Title: Uncharacterized protein (DCHS1) in Gallus gallus [E1C566]

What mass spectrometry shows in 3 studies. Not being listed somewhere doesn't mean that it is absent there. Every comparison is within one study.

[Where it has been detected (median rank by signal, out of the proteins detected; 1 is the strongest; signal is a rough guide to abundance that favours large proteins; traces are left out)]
  bursa of Fabricius (Gallus gallus with Reticuloendotheliosis virus); #3500 of 5600 (1 study)
  midbrain; #3900 of 5800 (1 study)

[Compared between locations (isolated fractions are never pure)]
  migrasomes (collagen) vs cell body [Gallus gallus embryo cells]: 1.6x higher (n=3)